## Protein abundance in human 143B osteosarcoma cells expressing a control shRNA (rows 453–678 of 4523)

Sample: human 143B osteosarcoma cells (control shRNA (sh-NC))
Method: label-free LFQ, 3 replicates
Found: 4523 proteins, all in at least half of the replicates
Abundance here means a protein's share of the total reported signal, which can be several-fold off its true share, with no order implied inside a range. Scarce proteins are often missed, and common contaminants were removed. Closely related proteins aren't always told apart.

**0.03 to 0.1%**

| symbol | accession |
| --- | --- |
| ABCE1 | P61221 |
| ABHD14B | Q96IU4 |
| ACAA2 | P42765 |
| ACADM | P11310 |
| ACADVL | P49748 |
| ACAT1 | P24752 |
| ACO1 | P21399 |
| ACOT7 | O00154 |
| ACTN4 | O43707 |
| ADH5 | P11766 |
| ALDOC | P09972 |
| APEX1 | P27695 |
| ARCN1 | P48444 |
| ARPC5 | O15511 |
| ATP5PB | P24539 |
| ATP5PO | P48047 |
| BOLA2 | Q9H3K6 |
| BRIX1 | Q8TDN6 |
| BZW2 | Q9Y6E2 |
| CAD | P27708 |
| CALU | O43852 |
| CAND1 | Q86VP6 |
| CAPRIN1 | Q14444 |
| CAPZB | P47756 |
| CAVIN1 | Q6NZI2 |
| CBR1 | P16152 |
| CCDC47 | Q96A33 |
| CDC37 | Q16543 |
| CDC42 | P60953 |
| CHAMP1 | Q96JM3 |
| CLTA | P09496 |
| COPS3 | Q9UNS2 |
| CORO1C | Q9ULV4 |
| COX6B1 | P14854 |
| COX7A2 | P14406 |
| CPNE1 | Q99829 |
| CPSF2 | Q9P2I0 |
| CSDE1 | O75534 |
| CSTB | P04080 |
| CTBP2 | P56545 |
| CTTN | Q14247 |
| DBN1 | Q16643 |
| DDOST | P39656 |
| DDX6 | P26196 |
| DENR | O43583 |
| DKC1 | O60832 |
| DLD | P09622 |
| DLST | P36957 |
| DNAJA1 | P31689 |
| DNMT1 | P26358 |
| DTYMK | P23919 |
| EFTUD2 | Q15029 |
| EIF1AX/EIF1AY | P47813 |
| EIF2B1 | Q14232 |
| EIF3A | Q14152 |
| EIF3H | O15372 |
| EIF3I | Q13347 |
| EIF3J | O75822 |
| EIF4G1 | Q04637 |
| EIF4G3 | O43432 |
| ELAVL1 | Q15717 |
| ELOB | Q15370 |
| ESD | P10768 |
| ETFB | P38117 |
| FABP5 | Q01469 |
| FARSB | Q9NSD9 |
| FAU | P62861 |
| FH | P07954 |
| FKBP1A | P62942 |
| FUBP1 | Q96AE4 |
| FUS | P35637 |
| FXR1 | P51114 |
| GANAB | Q14697 |
| GARS1 | P41250 |
| GMPS | P49915 |
| GNG5/GNG5B | P63218 |
| GRWD1 | Q9BQ67 |
| HADHA | P40939 |
| HDGF | P51858 |
| HINT2 | Q9BX68 |
| HK1 | P19367 |
| HNRNPAB | Q99729 |
| HNRNPL | P14866 |
| HNRNPR | O43390 |
| HPRT1 | P00492 |
| HYOU1 | Q9Y4L1 |
| IDH2 | P48735 |
| IDH3A | P50213 |
| IGF2BP1 | Q9NZI8 |
| IKBIP | Q70UQ0 |
| ILF2 | Q12905 |
| IPO7 | O95373 |
| KARS1 | Q15046 |
| KHDRBS1 | Q07666 |
| KIFC1 | Q9BW19 |
| LAMP2 | P13473 |
| LMAN2 | Q12907 |
| LMNA | P02545 |
| LSM2 | Q9Y333 |
| MAGOH | P61326 |
| MAP4 | P27816 |
| MAPRE1 | Q15691 |
| MATR3 | P43243 |
| MCM3 | P25205 |
| MCM4 | P33991 |
| MCM5 | P33992 |
| MCM6 | Q14566 |
| MCM7 | P33993 |
| MKI67 | P46013 |
| MRPL12 | P52815 |
| MVP | Q14764 |
| MYH10 | P35580 |
| MYOF | Q9NZM1 |
| NASP | P49321 |
| NDUFA4 | O00483 |
| NDUFAB1 | O14561 |
| NIPBL | Q6KC79 |
| NOLC1 | Q14978 |
| NSUN2 | Q08J23 |
| NUTF2 | P61970 |
| OXCT1 | P55809 |
| PAFAH1B2 | P68402 |
| PAFAH1B3 | Q15102 |
| PARP1 | P09874 |
| PCM1 | Q15154 |
| PCNA | P12004 |
| PCNP | Q8WW12 |
| PDCD6 | O75340 |
| PFDN6 | O15212 |
| PFKP | Q01813 |
| PHF5A | Q7RTV0 |
| PITPNB | P48739 |
| PLS3 | P13797 |
| PPA1 | Q15181 |
| PPIF | P30405 |
| PPIL1 | Q9Y3C6 |
| PRDX5 | P30044 |
| PRMT1 | Q99873 |
| PRPF19 | Q9UMS4 |
| PSMA2 | P25787 |
| PSMA6 | P60900 |
| PSMA7 | O14818 |
| PSMB2 | P49721 |
| PSMB5 | P28074 |
| PSMB6 | P28072 |
| PSMC4 | P43686 |
| PSMC5 | P62195 |
| PSMD4 | P55036 |
| PTMS | P20962 |
| PUF60 | Q9UHX1 |
| RAB11B/RAB11A | Q15907 |
| RAB5C | P51148 |
| RAD23B | P54727 |
| RAD50 | Q92878 |
| RALY | Q9UKM9 |
| RB1 | P06400 |
| RBM14 | Q96PK6 |
| RBM8A | Q9Y5S9 |
| RCC1 | P18754 |
| REEP5 | Q00765 |
| RPL32 | P62910 |
| RPS28 | P62857 |
| RTCB | Q9Y3I0 |
| SAFB2 | Q14151 |
| SAR1A | Q9NR31 |
| SBDS | Q9Y3A5 |
| SDHA | P31040 |
| SEC24C | P53992 |
| SEPTIN2 | Q15019 |
| SEPTIN7 | Q16181 |
| SF3A3 | Q12874 |
| SF3B1 | O75533 |
| SF3B6 | Q9Y3B4 |
| SH3BGRL3 | Q9H299 |
| SKP1 | P63208 |
| SLC25A11 | Q02978 |
| SLC25A24 | Q6NUK1 |
| SLC2A1 | P11166 |
| SMG8 | Q8ND04 |
| SND1 | Q7KZF4 |
| SNRPC | P09234 |
| SNRPD1 | P62314 |
| SNRPD2 | P62316 |
| SNU13 | P55769 |
| SP100 | P23497 |
| SPTAN1 | Q13813 |
| SPTBN1 | Q01082 |
| SRP72 | O76094 |
| SRSF6 | Q13247 |
| SSRP1 | Q08945 |
| SUGT1 | Q9Y2Z0 |
| SUPT16H | Q9Y5B9 |
| TASOR | Q9UK61 |
| TIMM29 | Q9BSF4 |
| TMED5 | Q9Y3A6 |
| TMED9 | Q9BVK6 |
| TMPO | TMPO |
| TMTC3 | Q6ZXV5 |
| TOP1 | P11387 |
| TOP2B | Q02880 |
| TRA2B | P62995 |
| TUBB3 | Q13509 |
| TWF2 | Q6IBS0 |
| TXNDC17 | Q9BRA2 |
| TXNRD1 | Q16881 |
| U2AF2 | P26368 |
| UBE2I | P63279 |
| UBE2L3 | P68036 |
| URB1 | O60287 |
| VAPB | O95292 |
| VARS1 | P26640 |
| VRK1 | Q99986 |
| XPO1 | O14980 |
| YARS1 | P54577 |
| YES1 | P07947 |
| YWHAG | P61981 |
| ZRANB2 | O95218 |

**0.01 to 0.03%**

| symbol | accession |
| --- | --- |
| AARS1 | P49588 |
| ATP1B3 | P54709 |
| EIF4G2 | P78344 |
| KIF5B | P33176 |
| NDE1 | Q9NXR1 |
| PFDN1 | O60925 |
| RAP1A | P62834 |
| SERPINH1 | P50454 |
| TYMS | P04818 |